# Zea mays LOC100283666 (Cytochrome P450 71A26) [B6T207]

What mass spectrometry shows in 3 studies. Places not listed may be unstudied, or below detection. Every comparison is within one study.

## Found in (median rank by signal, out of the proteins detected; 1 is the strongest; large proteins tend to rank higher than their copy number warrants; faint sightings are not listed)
root [no. 2500 of 5200 (1 study)]

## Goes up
roots of popcorn inbred line L80 (low nitrogen use efficiency) at V6 stage; low nitrogen (10% N) vs high nitrogen (100% N): 2.7-fold (n=3)
roots of popcorn maize seedlings of the osmotic-sensitive inbred line 1877-3; PEG osmotic stress vs control in sensitive line: quantified only in Sensitive PEG (n=3)